**SAOUHSC_02542 – Molybdopterin molybdenumtransferase, Staphylococcus aureus**

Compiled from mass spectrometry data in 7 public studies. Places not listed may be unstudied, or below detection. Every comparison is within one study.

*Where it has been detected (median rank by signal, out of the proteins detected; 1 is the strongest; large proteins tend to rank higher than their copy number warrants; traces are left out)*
- cultured cells: rank 540 of 1500 (6 studies, 350 to 690)

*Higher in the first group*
- ciprofloxacin-resistant Staphylococcus aureus (strain NCTC 8325 background) | A549 cell infection environment vs TSB medium | 2.1-fold (n=3)
- ciprofloxacin-sensitive Staphylococcus aureus (strain NCTC 8325 background) | A549 cell infection environment vs TSB medium | 1.9-fold (n=3)
- Staphylococcus aureus USA300 JE2 strains grown in Mueller-Hinton broth | monensin-resistant mutant 2 vs susceptible parent strain | 1.6-fold (n=2)